# ADAMTSL4 (ADAMTS like 4), Sus scrofa [A0A287ANN1]

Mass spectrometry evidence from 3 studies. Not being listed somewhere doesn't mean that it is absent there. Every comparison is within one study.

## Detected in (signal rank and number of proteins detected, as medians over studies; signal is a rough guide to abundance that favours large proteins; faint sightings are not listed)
endometrium; #3200 of 5100 (1 study)
longissimus dorsi muscle; #3500 of 5100 (1 study)

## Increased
liver of 3-day-old wild-type piglets; born to hyperglycemic mothers vs born to normoglycemic mothers: 1.8-fold (n=9)